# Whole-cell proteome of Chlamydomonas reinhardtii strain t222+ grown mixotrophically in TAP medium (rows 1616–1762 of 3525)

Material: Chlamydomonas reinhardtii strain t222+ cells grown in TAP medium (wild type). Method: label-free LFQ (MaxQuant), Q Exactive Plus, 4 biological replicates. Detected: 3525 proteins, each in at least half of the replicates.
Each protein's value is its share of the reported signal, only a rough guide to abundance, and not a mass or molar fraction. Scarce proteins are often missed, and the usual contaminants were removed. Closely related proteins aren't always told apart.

Rank	Gene	Protein	Amount (ppm)
1616	CHLRE_12g557250v5	(1 of 1) PTHR11216//PTHR11216:SF1 - EH DOMAIN // SUBFAMILY NOT NAMED	41
1617	CHLRE_07g334900v5	//unknown protein//	41
1618	HEL61	DEAD/DEAH box helicase___(1 of 3) PTHR24031:SF232 - ATP-DEPENDENT RNA HELICASE TDRD12-RELATED	41
1619	CHLRE_01g051000v5	Methyltransferase domain-containing protein	41
1620	CAH8	Carbonic anhydrase___(1 of 2) PTHR11002:SF13 - BETA CARBONIC ANHYDRASE 1	41
1621	CHLRE_01g020950v5	(1 of 1) K14852 - regulator of ribosome biosynthesis (RRS1)	41
1622	CGL31	Conserved in the Green Lineage___(1 of 1) PTHR12599//PTHR12599:SF8 - PTERIN-4-ALPHA-CARBINOLAMINE DEHYDRATASE // SUBFAMILY NOT NAMED	41
1623	CHLRE_04g216100v5	(1 of 1) 4.4.1.5 - Lactoylglutathione lyase / Methylglyoxalase	41
1624	FKB18	peptidyl-prolyl cis-trans isomerase, FKBP-type___(1 of 1) PTHR10516:SF319 - PEPTIDYL-PROLYL CIS-TRANS ISOMERASE FKBP18, CHLOROPLASTIC	41
1625	PDY1	Proline dehydrogenase___(1 of 2) 1.5.5.2 - Proline dehydrogenase	41
1626	PGD1	D-3-phosphoglycerate dehydrogenase___(1 of 1) PTHR10996//PTHR10996:SF159 - 2-HYDROXYACID DEHYDROGENASE-RELATED // D-3-PHOSPHOGLYCERATE DEHYDROGENASE	41
1627	SRS2	Serine/arginine-rich pre-mRNA splicing factor___(1 of 2) K12900 - FUS-interacting serine-arginine-rich protein 1 (FUSIP1)	40
1628	NUOS6	NADH:ubiquinone oxidoreductase 16.3 kDa subunit___(1 of 1) PTHR13156 - NADH-UBIQUINONE OXIDOREDUCTASE 13 KD-A SUBUNIT	40
1629	FTSH3	FtsH-like ATPase/metalloprotease___(1 of 1) K08956 - AFG3 family protein	40
1630	CHLRE_11g467612v5	(1 of 1) PTHR10108//PTHR10108:SF924 - METHYLTRANSFERASE // SUBFAMILY NOT NAMED	40
1631	CHLRE_07g329650v5	(1 of 1) PTHR23004 - DOUBLECORTIN DOMAIN CONTAINING 2	40
1632	CHLRE_14g608800v5	Short-chain dehydrogenase/reductase___(1 of 1) 1.1.1.294 - Chlorophyll(ide) b reductase / Chlorophyll b reductase	40
1633	CHLRE_04g214503v5	(1 of 1) K02951 - small subunit ribosomal protein S12e (RP-S12e, RPS12)	40
1634	IPP1	Inositol-phosphate phosphatase___(1 of 2) K01092 - myo-inositol-1(or 4)-monophosphatase (E3.1.3.25, IMPA, suhB)	40
1635	CHLRE_09g405800v5	(1 of 1) PTHR11911//PTHR11911:SF109 - INOSINE-5-MONOPHOSPHATE DEHYDROGENASE RELATED // SUBFAMILY NOT NAMED	40
1636	CHLRE_12g560450v5	(1 of 36) PTHR18937 - STRUCTURAL MAINTENANCE OF CHROMOSOMES SMC FAMILY MEMBER	40
1637	CHLRE_17g717800v5	(1 of 1) K14309 - nuclear pore complex protein Nup93 (NUP93, NIC96)	40
1638	CP12	Small protein associating with GAPDH and PRK___(1 of 2) PF02672 - CP12 domain (CP12)	40
1639	ASK1	Aspartate kinase___(1 of 1) K00928 - aspartate kinase (lysC)	40
1640	CHLRE_10g455000v5	(1 of 546) 2.7.11.1 - Non-specific serine/threonine protein kinase / Threonine-specific protein kinase	40
1641	DEG11	Deg protease___(1 of 3) PTHR22939:SF81 - PROTEASE DO-LIKE 1, CHLOROPLASTIC	40
1642	CFAP20	Cilia- and flagella-associated protein 20	40
1643	CHLRE_06g302700v5	(1 of 1) PF00560//PF13516 - Leucine Rich Repeat (LRR_1) // Leucine Rich repeat (LRR_6)	40
1644	SPD1	Spermidine synthase___(1 of 1) K00797 - spermidine synthase (speE, SRM)	39
1645	CHLRE_12g518900v5	Aldo/keto reductase___(1 of 4) 1.1.1.65 - Pyridoxine 4-dehydrogenase / Pyridoxine dehydrogenase	39
1646	CPLD7	Conserved in the Plant Lineage and Diatoms	39
1647	CHLRE_03g175750v5	(1 of 1) PTHR12461:SF2 - JMJC DOMAIN-CONTAINING PROTEIN 7	39
1648	SYK1	putative tRNA synthetase class II (D, K and N) family protein___(1 of 1) PTHR22594:SF4 - LYSINE--TRNA LIGASE-RELATED	39
1649	DNJ8	DnaJ-like protein___(1 of 1) K09523 - DnaJ homolog subfamily C member 3 (DNAJC3)	39
1650	TRXO	Thioredoxin o___(1 of 1) PTHR10438:SF275 - THIOREDOXIN O1, MITOCHONDRIAL-RELATED	39
1651	CCP2		39
1652	CHLRE_14g627488v5	(1 of 1) K02434 - aspartyl-tRNA(Asn)/glutamyl-tRNA(Gln) amidotransferase subunit B (gatB, PET112)	39
1653	CHLRE_02g104650v5	(1 of 1) K14573 - nucleolar protein 4 (NOP4, RBM28)	39
1654	DEG1	Deg protease___(1 of 3) PTHR22939:SF81 - PROTEASE DO-LIKE 1, CHLOROPLASTIC	39
1655	ycf3	Photosystem I assembly protein Ycf3	39
1656	CHLRE_16g655150v5	(1 of 2) PTHR14136:SF11 - THYLAKOID LUMENAL 17.4 KDA PROTEIN, CHLOROPLASTIC	39
1657	CHLRE_06g310950v5	FAD-dependent oxidoreductase___(1 of 1) 1.5.8.3 - Sarcosine dehydrogenase	39
1658	CHLRE_01g014000v5	//unknown protein//	39
1659	SMP9	Small nuclear ribonucleoprotein SmD1___(1 of 1) K11087 - small nuclear ribonucleoprotein D1 (SNRPD1, SMD1)	39
1660	CLPB4		38
1661	CHLRE_03g199150v5	NAD dependent epimerase/dehydratase___(1 of 1) PTHR12126//PTHR12126:SF1 - NADH-UBIQUINONE OXIDOREDUCTASE 39 KDA SUBUNIT-RELATED // SUBFAMILY NOT NAMED	38
1662	PYK3	Pyruvate kinase___(1 of 2) PTHR11817//PTHR11817:SF3 - PYRUVATE KINASE // PYRUVATE KINASE	38
1663	LZTFL1	Leucine Zipper Transcription Factor Like 1___(1 of 1) K19400 - leucine zipper transcription factor-like protein 1 (LZTFL1)	38
1664	CHLRE_14g621000v5	Pre-mRNA splicing factor___(1 of 1) K12869 - crooked neck (CRN, CRNKL1, CLF1, SYF3)	38
1665	CHLRE_08g374800v5	(1 of 1) PTHR16288:SF0 - TRNA (GUANINE-N(7)-)-METHYLTRANSFERASE NON-CATALYTIC SUBUNIT WDR4	38
1666	rpoC1B	DNA-directed RNA polymerase subunit beta' C-terminal section	38
1667	PUL1	pullulanase-type starch debranching enzyme___(1 of 1) 3.2.1.142//3.2.1.41 - Limit dextrinase / R-enzyme // Pullulanase / Pullulan 6-glucanohydrolase	38
1668	CHLRE_17g737100v5	Meiosis-specific nuclear structural protein 1	38
1669	GAL1	Galactose kinase___(1 of 1) 2.7.1.6 - Galactokinase	38
1670	TDR1	Tropine dehydrogenase/reductase___(1 of 1) 1.1.1.206 - Tropinone reductase I / Tropinone reductase	38
1671	CAM9	Calmodulin-like protein___(1 of 61) PF13499 - EF-hand domain pair (EF-hand_7)	38
1672	CHLRE_01g051100v5	(1 of 1) K06063 - SNW domain-containing protein 1 (SNW1, SKIIP, SKIP)	38
1673	CAT2	Catalase/peroxidase___(1 of 1) 1.11.1.21 - Catalase peroxidase	38
1674	SABC	Chloroplast sulfate transporter___(1 of 1) K02045 - sulfate transport system ATP-binding protein (cysA)	37
1675	CHLRE_02g142200v5	Glutathione S-transferase___(1 of 6) PTHR11571:SF118 - GLUTATHIONE S-TRANSFERASE P-RELATED	37
1676	CHLRE_02g095077v5	(1 of 2) PF00571//PF04134 - CBS domain (CBS) // Protein of unknown function, DUF393 (DUF393)	37
1677	CHLRE_12g524600v5	(1 of 1) PTHR17630//PTHR17630:SF50 - DIENELACTONE HYDROLASE // SUBFAMILY NOT NAMED	37
1678	CHLRE_01g055400v5	(1 of 1) PTHR23216 - NUCLEOLAR AND COILED-BODY PHOSPHOPROTEIN 1	37
1679	CHLRE_02g095150v5	(1 of 546) 2.7.11.1 - Non-specific serine/threonine protein kinase / Threonine-specific protein kinase	37
1680	TATB		37
1681	CHLRE_16g664850v5	(1 of 1) PTHR23257//PTHR23257:SF430 - SERINE-THREONINE PROTEIN KINASE // SUBFAMILY NOT NAMED	37
1682	CHLRE_13g602650v5	(1 of 1) PTHR12231//PTHR12231:SF150 - CTX-RELATED TYPE I TRANSMEMBRANE PROTEIN // RHODANESE-LIKE DOMAIN-CONTAINING PROTEIN 11, CHLOROPLASTIC	37
1683	ADH12	Alcohol dehydrogenase___(1 of 1) 1.6.5.5 - NADPH:quinone reductase / Zeta-crystallin	37
1684	SLT3	Sodium/sulfate co-transporter___(1 of 4) PTHR10283//PTHR10283:SF79 - SOLUTE CARRIER FAMILY 13 MEMBER // SUBFAMILY NOT NAMED	37
1685	FAP280	Flagellar Associated Protein 280, transcriptional coactivator-like___(1 of 1) K03627 - putative transcription factor (MBF1)	37
1686	CHLRE_16g657550v5	(1 of 1) KOG2395 - Protein involved in vacuole import and degradation	37
1687	ATP1B	Mitochondrial F1F0 ATP synthase, alpha subunit___(1 of 2) PTHR15184//PTHR15184:SF3 - ATP SYNTHASE // ATP SYNTHASE SUBUNIT ALPHA, MITOCHONDRIAL	36
1688	HIS6		36
1689	CHLRE_16g693202v5	(1 of 1) K00392 - sulfite reductase (ferredoxin) (sir)	36
1690	RIB43	Flagellar protofilament ribbon protein 43___(1 of 1) PTHR14517 - RIB43A-RELATED	36
1691	CHLRE_09g387949v5	//unknown protein//	36
1692	COP5	//unknown protein//	36
1693	CHLRE_06g303300v5	Peptidyl-prolyl cis-trans isomerase CYP38-like PsbQ-like domain-containing protein	36
1694	CYN28	Peptidyl-prolyl cis-trans isomerase, cyclophilin-type___(1 of 1) PTHR11071//PTHR11071:SF286 - PEPTIDYL-PROLYL CIS-TRANS ISOMERASE // SUBFAMILY NOT NAMED	36
1695	SSA4	cilia-sensing, structure and/or assembly___(1 of 1) PTHR21439 - OXIDORED-NITRO DOMAIN-CONTAINING PROTEIN	36
1696	CHLRE_08g378000v5	(1 of 1) K18749 - protein LSM14 (LSM14, RAP55, SCD6)	36
1697	CHLRE_09g403034v5	Isochorismatase-like domain-containing protein	36
1698	CHLRE_07g349200v5	//unknown protein//	36
1699	XAB2	Transcription-coupled DNA repair protein, possible splicing factor___(1 of 1) K12867 - pre-mRNA-splicing factor SYF1 (SYF1, XAB2)	36
1700	CGL71	conserved TPR repeat protein related to YCF37___(1 of 7) 2.4.1.255 - Protein O-GlcNAc transferase / OGTase	36
1701	CHLRE_08g370601v5	(1 of 1) K14559 - U3 small nucleolar RNA-associated protein MPP10 (MPP10)	36
1702	CHLRE_10g422000v5	tRNA (guanine(26)-N(2))-dimethyltransferase	36
1703	CHLRE_03g170450v5	//unknown protein//	36
1704	CHLRE_03g177350v5	(1 of 4) PF11891 - Domain of unknown function (DUF3411) (DUF3411)	36
1705	CHLRE_16g674800v5	//unknown protein//	36
1706	CHLRE_02g075900v5	Serine/threonine protein kinase___(1 of 6) K14498 - serine/threonine-protein kinase SRK2 (SNRK2)	35
1707	CHLRE_12g546700v5	(1 of 90) PF00076 - RNA recognition motif. (a.k.a. RRM, RBD, or RNP domain) (RRM_1)	35
1708	CHLRE_12g497850v5	//unknown protein//	35
1709	CHLRE_16g674964v5	Pirin-like protein	35
1710	CHLRE_01g052000v5	(1 of 1) PTHR13748:SF31 - COBW DOMAIN-CONTAINING PROTEIN 1	35
1711	CHLRE_10g440400v5	//unknown protein//	35
1712	CHLRE_10g422700v5	S-adenosyl-L-methionine-dependent methyltransferase___(1 of 2) KOG4300 - Predicted methyltransferase	35
1713	CHLRE_12g559450v5	(1 of 18) PTHR10774 - EXTENDED SYNAPTOTAGMIN-RELATED	35
1714	IFT80	Intraflagellar transport protein 80___(1 of 1) PTHR24098:SF0 - OSEG5	35
1715	TRXF2	Thioredoxin f2, chloroplast precursor___(1 of 1) PTHR10438//PTHR10438:SF258 - THIOREDOXIN // THIOREDOXIN F1, CHLOROPLASTIC-RELATED	35
1716	CHLRE_13g566700v5	(1 of 1) K11094 - U2 small nuclear ribonucleoprotein B (SNRPB2)	35
1717	PHC35	Pherophorin-chlamydomonas homolog 35___(1 of 70) PF12499 - Pherophorin (DUF3707)	35
1718	SMP12	U1 small nuclear ribonucleoprotein___(1 of 1) K11093 - U1 small nuclear ribonucleoprotein 70kDa (SNRP70)	35
1719	CHLRE_16g659150v5	(1 of 6) PF00076//PF14259 - RNA recognition motif. (a.k.a. RRM, RBD, or RNP domain) (RRM_1) // RNA recognition motif (a.k.a. RRM, RBD, or RNP domain) (RRM_6)	35
1720	CHLRE_09g397549v5	(1 of 1) PF06972 - Protein of unknown function (DUF1296) (DUF1296)	35
1721	CHLRE_13g586350v5	Photolyase/cryptochrome alpha/beta domain-containing protein	35
1722	CDS1	Mitochondrial half-size ABC transporter, membrane protein___(1 of 2) K05661 - ATP-binding cassette, subfamily B (MDR/TAP), member 6 (ABCB6)	35
1723	PFH12	Prolyl 4-hydroxylase 12___(1 of 5) PTHR10869//PTHR10869:SF55 - PROLYL 4-HYDROXYLASE ALPHA SUBUNIT // OXOGLUTARATE/IRON-DEPENDENT OXYGENASE	34
1724	RSP3	Flagellar radial spoke protein 3	34
1725	CPLD28	Conserved in the Plant Lineage and Diatoms___(1 of 1) PTHR34051:SF2 - PROTEIN LOW PSII ACCUMULATION 3, CHLOROPLASTIC	34
1726	COQ5B	Ubiquinone/menaquinone biosynthesis methyltransferase___(1 of 2) PTHR10108//PTHR10108:SF830 - METHYLTRANSFERASE // SUBFAMILY NOT NAMED	34
1727	TOM5	Translocase of mitochondrial outer membrane	34
1728	PTB2	Sodium/phosphate symporter___(1 of 9) K14640 - solute carrier family 20 (sodium-dependent phosphate transporter) (SLC20A, PIT)	34
1729	PFH7	Prolyl 4-hydroxylase 7___(1 of 13) K00472 - prolyl 4-hydroxylase (E1.14.11.2)	34
1730	KAP1	Kinesin II Associated Protein 1___(1 of 1) PTHR15605 - KINESIN-ASSOCIATED PROTEINS	34
1731	FAP71	Flagellar Associated Protein 71	34
1732	PTC1	Low-affinity phosphate transporter___(1 of 1) K14430 - phosphate transporter (PHO87_91)	34
1733	CHLRE_09g398993v5	4-hydroxyphenylpyruvate dioxygenase___(1 of 1) K00457 - 4-hydroxyphenylpyruvate dioxygenase (HPD, hppD)	34
1734	CGLD6	conserved protein	34
1735	psbN	Protein PsbN	34
1736	CHLRE_06g250950v5	U2 snRNP auxiliary factor, small subunit___(1 of 1) K12836 - splicing factor U2AF 35 kDa subunit (U2AF1)	34
1737	CHLRE_09g402100v5	//unknown protein//	34
1738	SUM3	Small ubiquitin-like modifier (SUMO)___(1 of 3) K12160 - small ubiquitin-related modifier (SUMO, SMT3)	34
1739	CHLRE_02g111800v5	//unknown protein//	34
1740	CHLRE_13g584850v5	(1 of 15) 2.5.1.18 - Glutathione transferase / S-(hydroxyalkyl)glutathione lyase	34
1741	SAT3	Possible serine acetyltransferase or galactoside O-acetyltransferase___(1 of 1) 2.3.1.79 - Maltose O-acetyltransferase	34
1742	CHLRE_11g476200v5	C3H1-type domain-containing protein	34
1743	CHLRE_09g395800v5	(1 of 1) PTHR12857:SF0 - UPF0587 PROTEIN C1ORF123	34
1744	HCD2	3-hydroxyacyl-CoA dehydrogenase___(1 of 1) 1.1.1.157 - 3-hydroxybutyryl-CoA dehydrogenase / BHBD	34
1745	CHLRE_06g307200v5	Negatively light-regulated protein	34
1746	CHLRE_26g756747v5	//unknown protein//	34
1747	PDAT1	Lecithin:cholesterol acyltransferase___(1 of 1) 2.3.1.158 - Phospholipid:diacylglycerol acyltransferase / PDAT	34
1748	FAP36	Flagellar Associated Protein 36___(1 of 1) PTHR21532//PTHR21532:SF0 - PHOSPHODIESTERASE HL // COILED-COIL DOMAIN-CONTAINING PROTEIN 104	34
1749	CHLRE_12g537550v5	(1 of 7) 2.4.1.255 - Protein O-GlcNAc transferase / OGTase	34
1750	CHLRE_16g683081v5	(1 of 3) K09858 - SEC-C motif domain protein (K09858)	34
1751	CHLRE_05g233303v5	(1 of 1) K11718 - UDP-glucose:glycoprotein glucosyltransferase (HUGT)	33
1752	CHLRE_06g268450v5	(1 of 1) PTHR22850:SF85 - WD-40 REPEAT-CONTAINING PROTEIN MSI4-RELATED	33
1753	CHLRE_03g213313v5	(1 of 2) K00059 - 3-oxoacyl- (fabG)	33
1754	CHLRE_09g407650v5	//unknown protein//	33
1755	CHLRE_09g407016v5	(1 of 6) PTHR13748//PTHR13748:SF4 - COBW-RELATED // COBW DOMAIN-CONTAINING PROTEIN DDB_G0274527	33
1756	CHLRE_09g401350v5	//unknown protein//	33
1757	SLY1	SM/Sec1-family protein, SLY1 homolog___(1 of 1) PTHR11679//PTHR11679:SF2 - VESICLE PROTEIN SORTING-ASSOCIATED // SEC1 FAMILY DOMAIN-CONTAINING PROTEIN 1	33
1758	CHLRE_03g171100v5	//unknown protein//	33
1759	SRP54L	Similar to Chloroplast SRP54___(1 of 1) PTHR11564:SF7 - SIGNAL RECOGNITION PARTICLE 54 KDA PROTEIN, CHLOROPLASTIC	33
1760	CHLRE_14g623000v5	Uncharacterized protein	33
1761	CHLRE_16g692800v5	Aldo/keto reductase___(1 of 1) PTHR11732//PTHR11732:SF284 - ALDO/KETO REDUCTASE // SUBFAMILY NOT NAMED	33
1762	CHLRE_12g494350v5	(1 of 1) PTHR10766//PTHR10766:SF54 - TRANSMEMBRANE 9 SUPERFAMILY PROTEIN // ENDOMEMBRANE FAMILY PROTEIN 70	33